PZP – PZP alpha-2-macroglobulin like in Macaca mulatta

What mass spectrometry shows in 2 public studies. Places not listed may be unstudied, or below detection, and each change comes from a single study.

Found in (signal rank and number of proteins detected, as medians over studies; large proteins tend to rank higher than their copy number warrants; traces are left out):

  seminal plasma  no. 590 of 1600 (1 study)

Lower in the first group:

  albumin-depleted amniotic fluid from pregnant rhesus macaques | gestation day 110 vs day 85 | 4-fold (n=7)
  albumin-depleted amniotic fluid from pregnant rhesus macaques | gestation day 135 vs day 85 | 6.3-fold (n=7)
  albumin-depleted amniotic fluid from pregnant rhesus macaques | gestation day 135 vs day 110 | 1.6-fold (n=7)